**hts – Protein hu-li tai shao, Drosophila melanogaster**

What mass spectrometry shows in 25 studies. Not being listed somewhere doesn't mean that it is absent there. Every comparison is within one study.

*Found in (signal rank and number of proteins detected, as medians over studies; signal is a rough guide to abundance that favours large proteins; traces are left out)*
- head | #140 of 4600 (4 studies, 47 to 380)
- S2R+ cells | #180 of 4200 (1 study)
- female reproductive tract | #140 of 1700 (1 study)
- prepupa | #340 of 6900 (1 study)
- midgut | #180 of 1400 (3 studies, 170 to 250)
- trachea | #130 of 700 (1 study)
- larva | #370 of 5100 (2 studies, 230 to 510)
- testis | #530 of 5700 (1 study)
- flight muscle | #390 of 2200 (1 study)
- male accessory gland | #420 of 1500 (1 study)
- S2 cells (Drosophila melanogaster with Cricket paralysis virus) | #450 of 1400 (1 study)
- S2 cells | #450 of 1400 (1 study)
- whole body | #710 of 3100 (3 studies, 420 to 720)

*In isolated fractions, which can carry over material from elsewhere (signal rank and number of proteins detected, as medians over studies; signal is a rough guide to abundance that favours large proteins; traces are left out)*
- Kc167 cells, nucleus | #220 of 3600 (1 study)
- brain, mitochondria | #230 of 2000 (1 study)
- ovarian somatic cells, chromatin | #160 of 690 (1 study)
- L2-4 cells, final pellet | #490 of 3300 (1 study)
- S2 cells, lipid droplets | #690 of 4100 (1 study)
- L2-4 cells, chromatin | #800 of 3400 (1 study)

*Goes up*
- dissected guts of adult male Drosophila melanogaster | P. entomophila infection (6 h) vs uninfected | 1.9x (n=5)
- dissected guts of adult male Drosophila melanogaster | P. entomophila infection (16 h) vs uninfected | 2x (n=5)
- dissected guts of adult female Drosophila melanogaster | P. entomophila infection (16 h) vs uninfected | 3.4x (n=5)
- indirect flight muscles of adult Drosophila melanogaster | salm knockdown vs wild type | 2.7x (n=2)
- chromatin-enriched fraction of Drosophila ovarian somatic cells (OSCs) | Piwi knockdown vs EGFP control knockdown | 1.8x (n=3)

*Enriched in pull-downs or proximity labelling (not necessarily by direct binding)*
- NeutrAvidin pull-downs of biotinylated proteins from fat body of Drosophila melanogaster larvae 6 h after wing imaginal disc ablation | cytosolic V5-TurboID vs lacZ without TurboID | 10x (n=3)
- NeutrAvidin pull-downs of biotinylated proteins from fat body of Drosophila melanogaster larvae 0 h after wing imaginal disc ablation | cytosolic V5-TurboID vs lacZ without TurboID | 8.2x (n=3)
- oligo-dT polyA+ RNA pull-downs from Drosophila S2 cells | formaldehyde crosslinked vs non-crosslinked | 5.6x (n=3)

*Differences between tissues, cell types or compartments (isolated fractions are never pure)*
- Drosophila melanogaster | jump muscle vs flight muscle | 2x higher (n=2)